# Protein JTB (Jtb) in Mus musculus

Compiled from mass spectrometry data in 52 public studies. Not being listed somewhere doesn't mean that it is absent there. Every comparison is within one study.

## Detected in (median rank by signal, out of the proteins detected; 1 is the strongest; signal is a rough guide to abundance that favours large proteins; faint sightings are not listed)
pancreatic islets: #2000 of 8500 (2 studies, 1300 to 2700)
pancreas: #2600 of 7900 (1 study)
kidney tubules: #2600 of 6600 (1 study)
retina: #2900 of 7700 (1 study)
cortical neurons: #2800 of 6900 (1 study)
small intestine: #3000 of 6900 (1 study)
IMG microglial cells: #3300 of 8100 (1 study)
colon epithelial cells: #2600 of 4700 (1 study)
CD4+ T cells: #3300 of 7500 (2 studies, 2500 to 4000)
embryonic fibroblasts: #3500 of 7600 (2 studies, 3000 to 3900)
colon: #3900 of 8800 (1 study)
stomach: #3600 of 7700 (1 study)
intestine: #3700 of 7800 (2 studies, 3500 to 3900)
gastric epithelial cells: #2800 of 4400 (1 study)
C2C12 cells: #3700 of 7200 (1 study)
gonadal white adipocytes: #3900 of 7600 (1 study)
BV-2 cells: #4100 of 8100 (1 study)
dorsal root ganglion: #4300 of 8800 (2 studies)
liver: #3800 of 6600 (7 studies, 2300 to 4700)
hepatocytes: #3900 of 7100 (2 studies, 3000 to 4900)
spinal cord stem cell cultures: #4300 of 7700 (1 study)
tenocytes: #3900 of 6200 (1 study)
spinal cord macrophages: #4600 of 8400 (1 study)
CD8 T cells: #4400 of 7100 (3 studies, 3400 to 5300)
microglia: #4600 of 7400 (3 studies, 4000 to 5400)
kidney: #4600 of 7300 (2 studies, 3800 to 5300)
testis: #5400 of 9600 (2 studies, 5200 to 5500)
bone marrow-derived macrophages: #4700 of 7100 (2 studies, 3700 to 5600)
spleen: #5200 of 8300 (1 study)
kidney glomerulus: #5500 of 8800 (1 study)
lung: #5200 of 7900 (1 study)
hepatoma cells: #5500 of 8600 (1 study)

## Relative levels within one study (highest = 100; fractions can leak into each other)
fractions of 4T1 cells: motile vesicles 100, 2800 g pellet 39, blebbisomes 9, large extracellular vesicles 6, down to small extracellular vesicles 6

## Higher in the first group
LPS + IL-4 stimulation vs naive, in primary B cells from mouse lymph nodes, activated in culture: 7.9-fold (n=3)
LPS and IL-4 (24 h) vs naive, in CD19+ B cells sorted from lymph nodes of adult C57BL/6 mice: 1.5-fold (n=3)
CD3/CD28 activation for 24 h vs non-stimulated, empty vector, in primary CD4+ T cells from mice transduced with an empty vector: 1.6-fold (n=4)
CD3/CD28 activation for 48 h vs non-stimulated, empty vector, in primary CD4+ T cells from mice transduced with an empty vector: 2-fold (n=4)
C26 tumour-bearing cachexia vs PBS control, both vehicle-treated, in liver of adult male CD2F1 mice: 2.2-fold (n=4)
day 21 vs day 7 of osteogenic differentiation, in matrix vesicles isolated from extracellular matrix of MC3T3-E1 mouse osteoblast cultures: 2-fold (n=3)
APP NL-G-F knock-in vs wild type, 12 months old, in CD11b-positive microglia isolated from cerebrum of mice: 1.6-fold (n=3)
imiquimod with vehicle gel vs vehicle gel only, in back skin of adult mice: 1.6-fold (n=6)

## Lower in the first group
MYCi361 vs untreated, both activated, in primary B cells from mouse lymph nodes: 2-fold (n=3)
anti-IgM + anti-CD40 + IL-4 (40 h) vs naive, in B cells purified from lymph nodes of adult C57BL/6 mice: 1.7-fold (n=3)

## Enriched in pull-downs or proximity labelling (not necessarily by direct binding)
LysoTag (L+) lysosome IP vs control (L-) IP, in lysosome immunoprecipitates from liver of adult mice: 110-fold (n=3)

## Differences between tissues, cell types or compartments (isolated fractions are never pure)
MoVes vs small EVs, in extracellular vesicles from mouse 4T1 breast cancer cells: 18-fold higher (n=3)
MoVes vs large EVs, in extracellular vesicles from mouse 4T1 breast cancer cells: 14-fold higher (n=3)
dorsal spinal cord vs dorsal root ganglia, in Mus musculus: 2.2-fold lower (n=6)
nucleus vs whole cell input, in mouse neural stem cells: 1.8-fold lower (n=4)